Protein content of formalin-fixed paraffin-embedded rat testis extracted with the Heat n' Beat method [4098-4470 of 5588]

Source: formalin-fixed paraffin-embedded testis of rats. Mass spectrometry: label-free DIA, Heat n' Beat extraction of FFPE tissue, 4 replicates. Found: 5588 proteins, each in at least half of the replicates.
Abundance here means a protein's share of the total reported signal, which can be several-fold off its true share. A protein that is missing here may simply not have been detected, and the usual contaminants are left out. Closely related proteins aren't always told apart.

Slc27a6 (Long-chain-fatty-acid--CoA ligase) [D4A2B8]: 15 ppm; Cd163 (Scavenger receptor cysteine-rich type 1 protein M130) [A0A0G2JVY2]: 15 ppm; Tsr2 (Pre-rRNA-processing protein TSR2 homolog) [A0A8I5ZLR7]: 15 ppm, seen in 3 of 4; Ark2n (Arkadia (RNF111) N-terminal like PKA signaling regulator 2N) [A0A8I6GF24]: 15 ppm; Dpy19l2 (Dpy-19 like 2) [A0A8I6AKU1]: 15 ppm; Ighmbp2 (DNA-binding protein SMUBP-2) [Q9EQN5]: 15 ppm; Ndufaf5 (Arginine-hydroxylase NDUFAF5, mitochondrial) [B2GV71]: 15 ppm; Lrch3 (Leucine rich repeats and calponin homology domain containing 3) [A0A8I5ZJI0]: 15 ppm; Ica1l (Islet cell autoantigen 1-like) [A0A8I6AM57]: 15 ppm; Nelfe (Negative elongation factor E) [A0A8J8XR86]: 15 ppm; Mrps25 (Small ribosomal subunit protein mS25) [Q4QR80]: 15 ppm; Rnf25 (Ring finger protein 25) [D3ZQ26]: 15 ppm; Stk17b (Serine/threonine-protein kinase 17B) [Q91XS8]: 15 ppm; Acap2 (Arf-GAP with coiled-coil, ANK repeat and PH domain-containing protein 2) [Q5FVC7]: 15 ppm; Cdc20 (Cell division cycle protein 20 homolog) [Q62623]: 15 ppm; Simc1 (SUMO-interacting motifs containing 1) [D3ZCP7]: 15 ppm; Med8 (Mediator of RNA polymerase II transcription subunit 8) [A0A8I6AU03]: 15 ppm; Cage1 (Cancer-associated gene 1 protein homolog) [Q66HB6]: 15 ppm; Dlg1 (Disks large homolog 1) [A0A0G2K1M2]: 15 ppm; Tbc1d10b (TBC1 domain family, member 10b) [D3ZSY8]: 15 ppm; Trim33 (Tripartite motif-containing 33) [D3ZUK4]: 15 ppm; Dnah3 (Dynein axonemal heavy chain 3) [A0A8I6GLR7]: 15 ppm; Washc2c (WASH complex subunit 2C) [A0A8I5ZQB3]: 15 ppm; Echdc2 (Enoyl CoA hydratase domain containing 2) [D3ZIL6]: 15 ppm; Alcam (CD166 antigen) [A0A8I5ZQS5]: 15 ppm; Pm20d2 (Xaa-Arg dipeptidase) [D4AAB5]: 15 ppm; Pds5b (Sister chromatid cohesion protein PDS5 homolog B) [Q6TRW4]: 15 ppm; Dlgap4 (Disks large-associated protein 4) [P97839]: 15 ppm.
Hectd4 (HECT domain E3 ubiquitin protein ligase 4) [A0A8I5ZZM0]: 15 ppm; Bcl2l13 (Bcl2-like 13) [A0A8I6ABQ2]: 15 ppm; Kif11 (Kinesin-like protein KIF11) [A0A8I5ZY18]: 15 ppm; Aasdhppt (L-aminoadipate-semialdehyde dehydrogenase-phosphopantetheinyl transferase) [B2RYJ4]: 15 ppm; RGD1565057 [A0A8I6AFC0]: 15 ppm; Itpr1 (Inositol 1,4,5-trisphosphate receptor) [A0A0A0MY31]: 15 ppm; Pter (N-acetyltaurine hydrolase) [Q63530]: 15 ppm; Comtd1 (Catechol-O-methyltransferase domain containing 1) [D3ZM21]: 15 ppm; Ubap1 (Ubiquitin-associated protein 1) [Q5XIS7]: 15 ppm; Ythdf3 [A0A8I5ZZS7]: 15 ppm; Oxsm (3-oxoacyl-[acyl-carrier-protein] synthase, mitochondrial) [G3V6R7]: 15 ppm; Nup210 (Nuclear pore membrane glycoprotein 210) [P11654]: 15 ppm; Cfap97 (Cilia- and flagella-associated protein 97) [A0A8I6A3G7]: 15 ppm; Cgnl1 (Cingulin-like 1) [D4A3V5]: 15 ppm; Naa30 (N-alpha-acetyltransferase 30) [D3ZWS6]: 15 ppm; Ptpn12 (Tyrosine-protein phosphatase non-receptor type 12) [G3V7Q4]: 15 ppm; Pdlim2 (PDZ and LIM domain protein 2) [Q6AYD6]: 15 ppm; Smchd1 (Structural maintenance of chromosomes flexible hinge domain containing 1) [D4AAG8]: 15 ppm; Zc3h18 [A0A8I5ZUH8]: 15 ppm; Flad1 [A0A8I6AD19]: 15 ppm; Gbp7 (Guanylate binding protein 7) [D3ZV82]: 15 ppm; Ccdc50 (Coiled-coil domain-containing protein 50) [Q810U0]: 15 ppm; Ric8a (Chaperone Ric-8A) [Q80ZG1]: 15 ppm; Atl3 (Atlastin GTPase 3) [A0A0G2JSS9]: 15 ppm; Acsl4 (Long-chain-fatty-acid--CoA ligase 4) [O35547]: 15 ppm; Commd3 (COMM domain-containing protein 3) [Q6P9U3]: 15 ppm; Rrm1 (Ribonucleoside-diphosphate reductase) [A0A8I5Y915]: 15 ppm; Swap70 (Switching B-cell complex subunit SWAP70) [D3ZRE7]: 15 ppm.
Spast (Spastin) [A0A8L2QK18]: 15 ppm; Uap1l1 (UDP-N-acetylhexosamine pyrophosphorylase-like protein 1) [B5DEH4]: 15 ppm; Otud6b (ubiquitinyl hydrolase 1) [A0A1W2Q6D9]: 15 ppm; Tmem190 (Transmembrane protein 190) [A0A8I6AED8]: 15 ppm; Hccs (Holocytochrome c-type synthase) [D3ZL85]: 15 ppm; Inpp1 (Inositol polyphosphate 1-phosphatase) [A0A8I6GJG8]: 15 ppm; Dusp3 (Dual specificity protein phosphatase) [A0A8I6AF61]: 14 ppm; Gtf2h3 (General transcription factor IIH subunit 3) [Q561R7]: 14 ppm; Btnl10 (Butyrophilin like 10) [D3Z841]: 14 ppm; Acsf3 (Acyl-CoA synthetase family member 3) [D3ZUX7]: 14 ppm; Pgm5 (Phosphoglucomutase 5) [A0A8I6AHF8]: 14 ppm; Rbm22 (Pre-mRNA-splicing factor RBM22) [Q4V7D7]: 14 ppm; Mrpl16 (Large ribosomal subunit protein uL16m) [Q5M818]: 14 ppm; Loxl1 (protein-lysine 6-oxidase) [Q5FWS5]: 14 ppm, seen in 3 of 4; Tex14 (Inactive serine/threonine-protein kinase TEX14) [F1M5M3]: 14 ppm; Ppm1j (Protein phosphatase 1J) [Q641Y6]: 14 ppm; Ilkap (Integrin-linked kinase-associated serine/threonine phosphatase 2C) [Q9Z1Z6]: 14 ppm; Kat7 (Histone acetyltransferase KAT7) [Q810T5]: 14 ppm; Ddhd2 (DDHD domain containing 2) [A0A8I6AUM0]: 14 ppm; Myof (Myoferlin) [A0A0G2K695]: 14 ppm; Tppp3 (Tubulin polymerization-promoting protein family member 3) [Q5PPN5]: 14 ppm; AC110981.1 (glyceraldehyde-3-phosphate dehydrogenase (phosphorylating)) [F1M2N4]: 14 ppm; Hcfc2 (Host cell factor 2) [Q5RKG2]: 14 ppm; Gemin5 (Gem-associated protein 5) [D3ZGD0]: 14 ppm; Armc6 (Armadillo repeat containing 6) [A0A8I5ZPH0]: 14 ppm; Ppp4r4 (Protein phosphatase 4, regulatory subunit 4) [A0A0G2JV26]: 14 ppm; Bet1 (BET1 homolog) [Q62896]: 14 ppm; Trappc2b (Trafficking protein particle complex subunit 2B) [D3ZVF4]: 14 ppm.
Igfals (Insulin-like growth factor-binding protein complex acid labile subunit) [P35859]: 14 ppm, seen in 3 of 4; Cacna2d1 (Calcium voltage-gated channel auxiliary subunit alpha2delta 1) [A0A8J8XTR6]: 14 ppm; Stag3 (Cohesin subunit SA-3) [Q99M76]: 14 ppm; Bccip (BRCA2 and CDKN1A interacting protein) [D3ZB65]: 14 ppm; Etl4 (Enhancer trap locus 4) [A0A8I5YBN1]: 14 ppm; Ndufaf2 (NADH:ubiquinone oxidoreductase complex assembly factor 2) [A0A0G2JZF6]: 14 ppm; Kif5c (Kinesin heavy chain isoform 5C) [P56536]: 14 ppm; Arpin (Arpin) [D4A1B2]: 14 ppm, seen in 3 of 4; Trim32 [F7F4N6]: 14 ppm; Nmd3 (60S ribosomal export protein NMD3) [B1WC44]: 14 ppm; Plekhf2 (Pleckstrin homology domain-containing family F member 2) [B1WBV4]: 14 ppm; Exoc5 (Exocyst complex component 5) [P97878]: 14 ppm; Nsd2 (Nuclear receptor binding SET domain protein 2) [D4A9J4]: 14 ppm; Washc4 (WASH complex subunit 4) [D4A7I6]: 14 ppm; Hook2 (Hook microtubule-tethering protein 2) [E9PTX3]: 14 ppm; Pex11b [A0A8I5Y5E1]: 14 ppm; Gmpr (GMP reductase) [F1LRV6]: 14 ppm; Aspn [M0R5F1]: 14 ppm; Cwc27 (Spliceosome-associated protein CWC27 homolog) [Q5XIB2]: 14 ppm; Sbf1 (SET binding factor 1) [A0A8I6AD51]: 14 ppm; Sox30 (Transcription factor SOX-30) [F1M453]: 14 ppm; Tgap1 (GTPase activating protein testicular GAP1) [A0A0G2K665]: 14 ppm; Acss3 (Acyl-CoA synthetase short-chain family member 3, mitochondrial) [A0A0G2K047]: 14 ppm; Lgals3bp (Galectin-3-binding protein) [O70513]: 14 ppm; Pld3 (5'-3' exonuclease PLD3) [Q5FVH2]: 14 ppm; Acsm3 (Acyl-coenzyme A synthetase ACSM3, mitochondrial) [Q6SKG1]: 14 ppm, seen in 3 of 4; Tarbp2 (RISC-loading complex subunit TARBP2) [Q3SWU0]: 14 ppm; Dhodh (Dihydroorotate dehydrogenase (quinone), mitochondrial) [Q63707]: 14 ppm.
Rrp9 [A0A8I6GFG9]: 14 ppm; Wdr45b (WD repeat domain phosphoinositide-interacting protein 3) [Q2MCP5]: 14 ppm; Samhd1 (Deoxynucleoside triphosphate triphosphohydrolase SAMHD1) [A0A8I6A3V5]: 14 ppm; Fcho2 (F-BAR domain only protein 2) [D3ZYR1]: 14 ppm; Ccdc39 (Coiled-coil domain-containing protein 39) [D3Z8K2]: 14 ppm; Tnks1bp1 (Tankyrase 1 binding protein 1) [D3ZF26]: 14 ppm; Ppl (Periplakin) [D4A5T8]: 14 ppm; Rusf1 (RUS family member 1) [Q499P8]: 14 ppm; Prcp [A0A8I6AN30]: 14 ppm; Dvl2 (Dishevelled segment polarity protein 2) [D3ZB71]: 14 ppm; Vps37a (VPS37A subunit of ESCRT-I) [A0A8I6GCD4]: 14 ppm; Myo5a [A0A0G2K4Y7]: 14 ppm; Mroh7 (Maestro heat-like repeat-containing protein family member 7) [A2RUW0]: 14 ppm; Ubr1 [A0A8I5ZZN6]: 14 ppm; Erich2 (Glutamate-rich protein 2) [Q66H03]: 14 ppm; Adgrg1 (Adhesion G-protein coupled receptor G1) [A0A0G2JSP0]: 14 ppm; Eif2ak2 (Interferon-induced, double-stranded RNA-activated protein kinase) [Q63184]: 14 ppm; Bltp3a (Bridge-like lipid transfer protein family member 3A) [A0A8I5Y6T9]: 14 ppm; Tmem109 (Voltage-gated monoatomic cation channel TMEM109) [Q6AYQ4]: 14 ppm; Igsf1 (Immunoglobulin superfamily, member 1) [A0A8I6ATC3]: 14 ppm; Lin9 (Lin-9 DREAM MuvB core complex component) [A0A8I6A174]: 14 ppm; Bod1l1 (Biorientation of chromosomes in cell division 1-like 1) [A0A8I6A1A3]: 14 ppm; Htt [A0A8I5Y907]: 14 ppm; Sipa1 (Signal-induced proliferation-associated protein 1) [E9PSX8]: 14 ppm; Creb1 (Cyclic AMP-responsive element-binding protein 1) [P15337]: 14 ppm; Nle1 (Notchless protein homolog 1) [F7FIP9]: 14 ppm, seen in 3 of 4; Apip (Methylthioribulose-1-phosphate dehydratase) [D3ZUI1]: 14 ppm; Fbxl20 [A0A0H2UI14]: 14 ppm.
Ppp1r18 (RGD1309543 protein) [G3V629]: 14 ppm; Galnt3 (Polypeptide N-acetylgalactosaminyltransferase) [A0A8I6A8B0]: 14 ppm; C1h11orf58 (Small acidic protein) [A0A8I6AVK1]: 14 ppm; C1h11orf42 [D3ZHR1]: 14 ppm; D2hgdh (D-2-hydroxyglutarate dehydrogenase, mitochondrial) [P84850]: 14 ppm; Sirt3 (Sirtuin 3) [A0A8I5XWT5]: 14 ppm; Chn1 (Chimaerin) [A0A8I6A036]: 14 ppm; Rbmx (RNA-binding motif protein, X chromosome) [Q4V898]: 14 ppm; Commd9 (COMM domain containing 9) [Q3MIE7]: 14 ppm; Fryl (FRY like transcription coactivator) [D3ZQY4]: 14 ppm; Tcof1 (Treacle ribosome biogenesis factor 1) [A0A8I6A9F9]: 14 ppm; Epdr1 (Mammalian ependymin-related protein 1) [Q5XII0]: 14 ppm; Bysl (Bystin) [Q80WL2]: 14 ppm; ENSRNOG00000070657 [A0A8I6AIB5]: 14 ppm; Sdf2 (Stromal cell derived factor 2) [D4A4H5]: 14 ppm; Jup (Junction plakoglobin) [Q6P0K8]: 14 ppm; Erbin (Erbin) [A0A8I5ZWX2]: 14 ppm; Gcc2 (GRIP and coiled-coil domain-containing protein 2) [D3ZZL9]: 14 ppm; Nup160 (Nucleoporin 160) [A0A8I5ZXX5]: 14 ppm; Fkbp14 [Q5XID8]: 14 ppm; Pex1 (Peroxisomal ATPase PEX1) [A0A8I6ALA5]: 14 ppm; LOC120102832 (RNA-binding protein 12B-A-like) [A0A8I6ADB2]: 14 ppm; Ecm1 (Extracellular matrix protein 1) [Q62894]: 14 ppm; Tdrd9 (ATP-dependent RNA helicase TDRD9) [Q3MHU3]: 14 ppm; Map7d1 (MAP7 domain-containing protein 1) [A0A8I5ZM56]: 14 ppm; Cox7a2l (Cytochrome c oxidase subunit 7A2-like, mitochondrial) [A0A8I6GHX2]: 13 ppm; Psmb8 (Proteasome subunit beta type-8) [P28064]: 13 ppm; Spata4 (Spermatogenesis-associated protein 4) [M0RCM3]: 13 ppm.
Golph3 (Golgi phosphoprotein 3) [Q9ERE4]: 13 ppm; Tctn2 [A0A8I6A269]: 13 ppm; Snx17 (Sorting nexin-17) [Q6AYS6]: 13 ppm; Lrch1 (Leucine rich repeats and calponin homology domain containing 1) [A0A8I5Y080]: 13 ppm; Ptpra (Receptor-type tyrosine-protein phosphatase alpha) [Q03348]: 13 ppm; Crot (Peroxisomal carnitine O-octanoyltransferase) [P11466]: 13 ppm; Was (WASP actin nucleation promoting factor) [G3V9K5]: 13 ppm; Pdzd8 (PDZ domain-containing protein 8) [D3ZXY2]: 13 ppm; Zbbx (Zinc finger, B-box domain containing) [A0A0G2K3P2]: 13 ppm; Gabpa (GA-binding protein alpha chain) [A0A8I6GML2]: 13 ppm; Gapdhl6 (glyceraldehyde-3-phosphate dehydrogenase (phosphorylating)) [Q498M9]: 13 ppm; Dcxr (L-xylulose reductase) [Q920P0]: 13 ppm; Timm22 (Mitochondrial import inner membrane translocase subunit Tim22) [Q9JKW1]: 13 ppm; Pex11g (Peroxisomal biogenesis factor 11 gamma) [D4AEJ6]: 13 ppm; Dpp8 (dipeptidyl-peptidase IV) [A0A8I6A305]: 13 ppm; Wdr47 (WD repeat domain 47) [G3V9M3]: 13 ppm; F12 (Coagulation factor XII) [D3ZTE0]: 13 ppm; Vezt (Vezatin) [Q5XI52]: 13 ppm; Bag3 [Q5U2U8]: 13 ppm; Itga6 (Integrin subunit alpha 6) [A0A8I6AJE9]: 13 ppm; Rps2-ps17 (40S ribosomal protein S2) [A0A8I5ZSA5]: 13 ppm; Trappc6b (Trafficking protein particle complex subunit 6B) [D3ZES2]: 13 ppm; Bckdk (Branched-chain alpha-ketoacid dehydrogenase kinase) [Q00972]: 13 ppm; Nop10 (H/ACA ribonucleoprotein complex subunit 3) [D3ZMP6]: 13 ppm; Anapc2 (Anaphase-promoting complex subunit 2) [F7EWF8]: 13 ppm; Taf5 (Transcription initiation factor TFIID subunit 5) [D3ZH66]: 13 ppm; Cfap418 (Cilia- and flagella-associated protein 418) [Q6AY71]: 13 ppm; Ppil4 (Peptidyl-prolyl cis-trans isomerase) [D4AEG3]: 13 ppm.
ENSRNOG00000067891 [A0A8I5ZQM8]: 13 ppm; Sde2 (UBL fusion protein SDE2) [Q5BJN8]: 13 ppm; Selenoo [A0A0G2K1N9]: 13 ppm; Sdhaf1 (Succinate dehydrogenase assembly factor 1, mitochondrial) [B0K036]: 13 ppm; Sec14l2 (SEC14-like protein 2) [Q99MS0]: 13 ppm; Kank2 (KN motif and ankyrin repeat domain-containing protein 2) [D3ZD05]: 13 ppm; Tcfl5 (Transcription factor like 5) [A0A0G2JYQ8]: 13 ppm; Lxn (Latexin) [Q64361]: 13 ppm; Mrps18a (Mitochondrial ribosomal protein S18A) [Q6PDU2]: 13 ppm; Slc15a1 (Solute carrier family 15 member 1) [P51574]: 13 ppm; Ugdh (UDP-glucose 6-dehydrogenase) [G3V6C4]: 13 ppm; Igtp (Interferon gamma induced GTPase) [A0A8I5ZSB0]: 13 ppm; Zwilch (Protein zwilch) [A0A8I6AIC8]: 13 ppm; Arrb1 (Beta-arrestin-1) [A0A8I6G7K6]: 13 ppm; Tradd (Tumor necrosis factor receptor type 1-associated DEATH domain protein) [D3ZZC5]: 13 ppm; Ccdc89 (Coiled-coil domain-containing protein 89) [B2RZ86]: 13 ppm; Zfp512 (Zinc finger protein 512) [A0A8I5Y8D3]: 13 ppm; Cpd (Carboxypeptidase D) [Q9JHW1]: 13 ppm; Itgb5 (Integrin beta) [A0A8I5ZKE8]: 13 ppm; Agpat3 (1-acylglycerol-3-phosphate O-acyltransferase 3) [G3V648]: 13 ppm; Tmem126a (Transmembrane protein 126A) [Q5HZA9]: 13 ppm; Gatc (Glutamyl-tRNA(Gln) amidotransferase subunit C, mitochondrial) [D3ZY68]: 13 ppm; Ppp2r5a (Serine/threonine-protein phosphatase 2A 56 kDa regulatory subunit) [D3ZDI7]: 13 ppm, seen in 3 of 4; ENSRNOG00000065037 (Uncharacterized protein) [A0A8I6A8E2]: 13 ppm; Eid3 (EP300-interacting inhibitor of differentiation 3) [Q4V8G2]: 13 ppm; Leo1 (RNA polymerase-associated protein LEO1) [Q641X2]: 13 ppm; Fscn1 (Fascin) [A0A8I6AK10]: 13 ppm; Agpat1 (1-acyl-sn-glycerol-3-phosphate acyltransferase) [F7EQT9]: 13 ppm.
Nudt4 (Diphosphoinositol polyphosphate phosphohydrolase 2) [Q99MY2]: 13 ppm; Palm (Paralemmin-1) [A0A8I6AUR8]: 13 ppm; Jarid2 (Protein Jumonji) [M0RBV7]: 13 ppm, seen in 3 of 4; Stx8 (Syntaxin-8) [Q9Z2Q7]: 13 ppm; Phykpl (5-phosphohydroxy-L-lysine phospho-lyase) [A0A0G2K1L2]: 13 ppm; Afmid (Kynurenine formamidase) [M0RC77]: 13 ppm; Rragc (Ras-related GTP-binding protein) [Q0D2L6]: 13 ppm; Akap10 (A-kinase anchoring protein 10) [A0A8I5ZY40]: 13 ppm; Washc2 (WASH complex subunit 2) [Q80X08]: 13 ppm; ENSRNOG00000066814 [A0A8I5Y9R1]: 13 ppm; Wdr81 (WD repeat-containing protein 81) [D4A929]: 13 ppm; Ifi47 (Interferon gamma inducible protein 47) [E9PU10]: 13 ppm; Mroh2a (Maestro heat-like repeat family member 2A) [A0A8I6G399]: 13 ppm; Serpina4 [A0A8I5ZZZ2]: 13 ppm; Bphl (Biphenyl hydrolase like) [F7FBS0]: 13 ppm; Hmgb4l4 (HMG box domain-containing protein) [A0A0G2JW93]: 13 ppm; Abcb8 (Mitochondrial potassium channel ATP-binding subunit) [Q5RKI8]: 13 ppm; Ccndbp1 (Cyclin-D1-binding protein 1) [Q5BK06]: 13 ppm; Scrn3 (Secernin 3) [A0A0G2K189]: 13 ppm; Ptcd3 (Small ribosomal subunit protein mS39) [A0A8I6ANP8]: 13 ppm; Efcab2 (EF-hand calcium binding domain 2) [A0A0G2K9F5]: 13 ppm; Gpx7 (Glutathione peroxidase) [A0A8I6ARN0]: 13 ppm; Sirt5 (NAD-dependent protein deacylase sirtuin-5, mitochondrial) [Q68FX9]: 13 ppm; Hook3 (Protein Hook homolog 3) [A0A8I5ZWS4]: 13 ppm; Rfc3 (Replication factor C subunit 3) [Q5M830]: 13 ppm; Agfg2 (ArfGAP with FG repeats 2) [A0A0G2K7G2]: 13 ppm; Gnpat (Dihydroxyacetone phosphate acyltransferase) [Q9ES71]: 13 ppm; Gba2 (Non-lysosomal glucosylceramidase) [D4A6U0]: 13 ppm.
F8a1 (40-kDa huntingtin-associated protein) [M0RDU0]: 13 ppm; Papln (Papilin) [A0A8I5ZRY8]: 13 ppm; Fgf1 (Fibroblast growth factor 1) [P61149]: 13 ppm, seen in 3 of 4; Galns (N-acetylgalactosamine-6-sulfatase) [Q32KJ6]: 13 ppm; Ppm1f (Protein phosphatase 1F) [Q9WVR7]: 13 ppm; Ccny (Cyclin Y) [A0A8I5ZU57]: 13 ppm; Slc4a1 (Band 3 anion transport protein) [P23562]: 13 ppm; Tcf20 (Transcription factor 20) [A0A8I5YBI4]: 13 ppm; Snx9 (Sorting nexin 9) [A0A8I6A3C7]: 13 ppm; Gga3 (ADP-ribosylation factor-binding protein GGA3) [A0A0G2JV04]: 13 ppm; Fdx2 (Ferredoxin-2, mitochondrial) [D4A8N2]: 13 ppm; Qrich1 (Glutamine-rich 1) [A0A8I6AW46]: 13 ppm; Lamb3 (Laminin subunit beta-3) [F1LPI5]: 13 ppm, seen in 2 of 4; Thoc2 (THO complex subunit 2) [A0A0G2K8V3]: 13 ppm; Hspa12b (Heat shock protein family A (Hsp70) member 12B) [D3ZVM5]: 13 ppm; Rmnd1 [A0A8I5ZRD2]: 13 ppm, seen in 3 of 4; Stat3 (Signal transducer and activator of transcription 3) [P52631]: 13 ppm; Maip1 (m-AAA protease-interacting protein 1, mitochondrial) [Q6AY04]: 13 ppm; Cnn2 (Calponin) [D3ZRX9]: 13 ppm; Acbd5 (Acyl-CoA-binding domain-containing protein 5) [A0FKI7]: 13 ppm; Gsdmd (Gasdermin D) [A0A096MJ11]: 13 ppm; Atad2 (ATPase family AAA domain-containing protein 2) [A0A8I5ZNS1]: 13 ppm; Tapt1 (Transmembrane anterior posterior transformation 1) [A0A8I6A632]: 12 ppm; Hspd1l1 (60 kDa heat shock protein, mitochondrial) [A0A8I6ACT0]: 12 ppm; Haus4 [A0A8I6AFF1]: 12 ppm; Rfx1 (Regulatory factor X1) [A0A8I5XWQ1]: 12 ppm; Zfp800 (Zinc finger protein 800) [A0A0G2JY61]: 12 ppm; Exoc3 (Exocyst complex component 3) [Q62825]: 12 ppm.
Sin3b (SIN3 transcription regulator family member B) [A0A8I6G8L9]: 12 ppm; Dalrd3 (DALR anticodon-binding domain-containing protein 3) [Q641Y9]: 12 ppm; Prm2 (Protamine-2) [P11248]: 12 ppm; Dglucy (D-glutamate cyclase) [A0A8I5ZU77]: 12 ppm; Daam2 (Dishevelled associated activator of morphogenesis 2) [A0A0G2K988]: 12 ppm; Stam (Signal transducing adaptor molecule) [B5DF55]: 12 ppm; Pex5l (Peroxisomal biogenesis factor 5-like) [A0A8I6AMT2]: 12 ppm; Pdcd11 [A0A8I6AFK2]: 12 ppm; Adam24 (ADAM metallopeptidase domain 24) [F1LW54]: 12 ppm; Itih2 (Inter-alpha-trypsin inhibitor heavy chain 2) [A0A8I5ZVC4]: 12 ppm; Qsox1 (Sulfhydryl oxidase 1) [Q6IUU3]: 12 ppm; Ctnna3 (Catenin alpha 3) [A0A0G2JX81]: 12 ppm; Mustn1 (Musculoskeletal embryonic nuclear protein 1) [Q80XX4]: 12 ppm; Rbpms (RNA-binding protein with multiple splicing) [A0A8I6G705]: 12 ppm; Trip6 [A0A8I5ZY85]: 12 ppm; B0BNC9 (Quinone oxidoreductase-like protein 2): 12 ppm; Padi2 (Protein-arginine deiminase type-2) [P20717]: 12 ppm; Cfap119 (Cilia and flagella associated protein 119) [A0A8I6AT76]: 12 ppm; Cep295nl [A0A0G2JSV1]: 12 ppm; Mov10 (RNA helicase) [D3ZUC2]: 12 ppm; Snrnp27 [A0A8I6ADI8]: 12 ppm; Syngr2 (Synaptogyrin-2) [O54980]: 12 ppm; Cars2 (cysteine--tRNA ligase) [A0A8I5ZXZ9]: 12 ppm; Prkcd (Protein kinase C delta type) [P09215]: 12 ppm; Sycp2 (Synaptonemal complex protein 2) [O70608]: 12 ppm; Fhl2 (Four and a half LIM domains protein 2) [O35115]: 12 ppm; Atxn7l3b [D3ZFQ1]: 12 ppm; Tbl3 (Transducin beta-like protein 3) [Q5U2W5]: 12 ppm.
Rbm47 (RNA-binding protein 47) [Q66H68]: 12 ppm; Nup205 (Nucleoporin 205) [A0A8I5ZJ67]: 12 ppm; Mecp2 (Methyl-CpG-binding protein 2) [A0A8I6ABA1]: 12 ppm; Ankfy1 (Ankyrin repeat and FYVE domain containing 1) [A0A8I5Y6Q8]: 12 ppm; Dock6 (Dedicator of cytokinesis 6) [A0A0G2KAH4]: 12 ppm; Fam13b (Protein FAM13B) [A0A8I5ZRM9]: 12 ppm; Eng (Endoglin) [A0A8I6GL08]: 12 ppm; Prim2 (DNA primase large subunit) [O89044]: 12 ppm; Actl10 [F1M9T6]: 12 ppm; Ppp3cb (Serine/threonine-protein phosphatase 2B catalytic subunit beta isoform) [P20651]: 12 ppm; S100a4 (Protein S100-A4) [P05942]: 12 ppm; Cbfb (Core-binding factor subunit beta) [A0A8I6AB92]: 12 ppm; Pitpnb (Phosphatidylinositol transfer protein beta isoform) [P53812]: 12 ppm; Sass6 (Spindle assembly abnormal protein 6 homolog) [A0A8I6GMD5]: 12 ppm; Stau1 (Double-stranded RNA-binding protein Staufen homolog 1) [Q9ET50]: 12 ppm; Sphk2 [Q6AYB2]: 12 ppm; Washc5 (WASH complex subunit 5) [F1M1B3]: 12 ppm; ENSRNOG00000064086 [A0A8I6AQ74]: 12 ppm; Foxk1 (Forkhead box protein K1) [D3ZU55]: 12 ppm; Git2 (ARF GTPase-activating protein GIT2) [Q66H91]: 12 ppm; Prkacb (cAMP-dependent protein kinase catalytic subunit beta) [P68182]: 12 ppm; Pigs (GPI-anchor transamidase component PIGS) [Q5XI31]: 12 ppm; Papss1 (Bifunctional 3'-phosphoadenosine 5'-phosphosulfate synthase 1) [A0A0G2K0L0]: 12 ppm; Ctr9 (RNA polymerase-associated protein CTR9 homolog) [A0A8I5ZQE7]: 12 ppm; Islr2 (Immunoglobulin superfamily containing leucine-rich repeat protein 2) [M0R4G0]: 12 ppm; Sugp1 (SURP and G-patch domain-containing protein 1) [Q68FU8]: 12 ppm; Tfam (Transcription factor A, mitochondrial) [Q91ZW1]: 12 ppm; Kifc3 (Kinesin-like protein) [A0A8I6ADV7]: 12 ppm.
Tax1bp3 (Tax1-binding protein 3) [A0A8I6AHG0]: 12 ppm; Arap1 (Arf-GAP with Rho-GAP domain, ANK repeat and PH domain-containing protein 1) [A0A8I6AQA1]: 12 ppm; Ptgfrn (Prostaglandin F2 receptor negative regulator) [Q62786]: 12 ppm; Tcn2 (Transcobalamin-2) [A0A8I5YCJ2]: 12 ppm, seen in 3 of 4; Trappc2l (Trafficking protein particle complex subunit 2-like protein) [B2RYU6]: 12 ppm; Sptb (Spectrin beta chain) [A0A8I6AWM3]: 12 ppm; Nmnat3 [A0A8I5ZNV6]: 12 ppm; Pdlim4 (PDZ and LIM domain 4) [A0A8I6GEQ8]: 12 ppm; Usp2 (Ubiquitin carboxyl-terminal hydrolase 2) [Q5U349]: 12 ppm; Rprd1a (Regulation of nuclear pre-mRNA domain-containing protein 1A) [D4AAU4]: 12 ppm; Acy3 (N-acyl-aromatic-L-amino acid amidohydrolase (carboxylate-forming)) [Q5M876]: 12 ppm; Arl15 (ADP-ribosylation factor like GTPase 15) [A0A8I5ZSX7]: 12 ppm; Gstt1 (Glutathione S-transferase theta-1) [Q01579]: 12 ppm; Cdk6 (cyclin-dependent kinase) [F1MA87]: 12 ppm; Nat9 [B0BN73]: 12 ppm; Pard6b (Par-6 family cell polarity regulator beta) [D4A2F2]: 12 ppm; Ergic1 (Endoplasmic reticulum-Golgi intermediate compartment protein) [A0A8I5Y591]: 12 ppm; Pole4 [A0A0G2K637]: 12 ppm; Rwdd1 (RWD domain-containing protein 1) [Q99ND9]: 12 ppm; Stxbp3 (Syntaxin binding protein 3) [A0A8I6AMM9]: 12 ppm; Brd8 (Bromodomain-containing protein 8) [A0A0G2JWN9]: 12 ppm; Ppfibp2 (PPFIA binding protein 2) [A0A0G2K383]: 12 ppm; Phf10 (PHD finger protein 10) [Q4V7A6]: 12 ppm; Hepacam (Hepatic and glial cell adhesion molecule) [A0A8I6B3X3]: 12 ppm; Rfc5 (Replication factor C subunit 5) [B5DF29]: 12 ppm; Cep85 (Centrosomal protein 85) [A0A0G2JUV7]: 12 ppm; Sap30bp (SAP30 binding protein) [A0A8I5ZR14]: 12 ppm; Serpinb10 (Serpin B10) [G3V6B2]: 12 ppm.
Gusb (Beta-glucuronidase) [P06760]: 12 ppm; Tubal3 (Tubulin alpha chain) [F1LUM5]: 12 ppm; Arfgap1 (ADP-ribosylation factor GTPase-activating protein 1) [Q62848]: 12 ppm; Gmnn (Geminin, DNA replication inhibitor) [D3ZWJ0]: 12 ppm; Shoc2 (Leucine-rich repeat protein SHOC-2) [Q6AYI5]: 12 ppm; Tfip11 (Tuftelin-interacting protein 11) [Q5U2Y6]: 12 ppm; Asap1 (Arf-GAP with SH3 domain, ANK repeat and PH domain-containing protein 1) [Q1AAU6]: 12 ppm; Prr30 (Proline rich 30) [D3ZWN2]: 12 ppm; Odad1 (Outer dynein arm-docking complex subunit 1) [B1H228]: 12 ppm.